== Bos taurus S100A4, Protein S100-A4 ==

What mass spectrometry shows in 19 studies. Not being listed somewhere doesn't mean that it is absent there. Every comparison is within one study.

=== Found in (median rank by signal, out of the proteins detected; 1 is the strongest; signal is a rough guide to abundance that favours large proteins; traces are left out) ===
* myoblasts; rank 130 of 4800 (1 study)
* rumen wall; rank 52 of 560 (1 study)
* vitreous humor; rank 140 of 1200 (1 study)
* MDBK cells; rank 300 of 3100 (1 study)
* MDBK cells (Bos taurus with Caprine alphaherpesvirus 1); rank 310 of 3100 (1 study)
* foodcrust; rank 100 of 230 (1 study)
* submandibular gland; rank 520 of 3100 (1 study)
* rumen epithelium; rank 640 of 3000 (1 study)
* cerebral cortex; rank 580 of 1200 (1 study)
* skeletal muscle; rank 520 of 940 (1 study)
* arcuate nucleus; rank 1200 of 4300 (1 study)
* corpus luteum; rank 890 of 1700 (1 study)
* testis; rank 1600 of 4400 (1 study)
* kidney; rank 2100 of 5200 (1 study)

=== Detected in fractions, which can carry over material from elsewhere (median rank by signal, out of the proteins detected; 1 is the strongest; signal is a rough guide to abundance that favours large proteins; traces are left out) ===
* oviduct, decellularized extracellular matrix; rank 44 of 2500 (1 study)
* endometrium, decellularized extracellular matrix; rank 42 of 1900 (1 study)
* lens cortex, soluble fraction; rank 31 of 710 (1 study)
* lens cortex, insoluble fraction; rank 58 of 1200 (1 study)
* ovarian medulla, decellularized extracellular matrix; rank 130 of 2200 (1 study)
* bone, guanidine HCl extract; rank 120 of 620 (1 study)
* ovarian cortex, decellularized extracellular matrix; rank 230 of 1900 (1 study)
* uterine fluid, extracellular vesicles; rank 290 of 2100 (1 study)
* rod outer segments, membranes; rank 470 of 2900 (1 study)

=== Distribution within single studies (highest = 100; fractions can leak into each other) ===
* oviduct decellularized extracellular matrix 100, endometrium decellularized extracellular matrix 76, ovarian medulla decellularized extracellular matrix 39, ovarian cortex decellularized extracellular matrix 12

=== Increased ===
* injury plus cytokines vs untreated — culture medium of knee articular cartilage explants from 1-2-week-old calves — 2.4x (n=3)
* estrous cycle day >18 vs day 13-17 (regression) — corpus luteum of German Fleckvieh dairy cows — 13x (n=8)
* conventional differentiation medium vs undifferentiated myoblasts in myoblast medium — primary bovine myoblast lines derived from skeletal muscle and expanded in culture — 2.5x (n=2)

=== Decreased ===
* dexamethasone vs none, both with cytokines — culture medium of knee articular cartilage explants from 1-2-week-old calves — 1.7x (n=3)

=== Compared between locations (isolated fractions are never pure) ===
* ovarian cortex vs ovarian medulla — Bos taurus decellularized extracellular matrix — 2.7x lower (n=10)